COL4A3BP Ceramide transfer protein, Gallus gallus

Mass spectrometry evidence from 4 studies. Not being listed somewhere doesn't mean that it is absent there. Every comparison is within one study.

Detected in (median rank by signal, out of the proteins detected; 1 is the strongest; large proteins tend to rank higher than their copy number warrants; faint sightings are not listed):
- midbrain; no. 3000 of 5800 (1 study)
- bursa of Fabricius (Gallus gallus with Reticuloendotheliosis virus); no. 3400 of 5600 (1 study)

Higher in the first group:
- day 15 vs day 1 of chondrogenic culture — chondrogenic micromass cultures from chicken embryonic limb bud chondroprogenitor cells — 4.1× (n=3)
- day 6 vs day 1 of chondrogenic culture — chondrogenic micromass cultures from chicken embryonic limb bud chondroprogenitor cells — 2.8× (n=3)

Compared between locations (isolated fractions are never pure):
- migrasomes (trypsin) vs cell body — Gallus gallus embryo cells — 1.4× lower (n=2)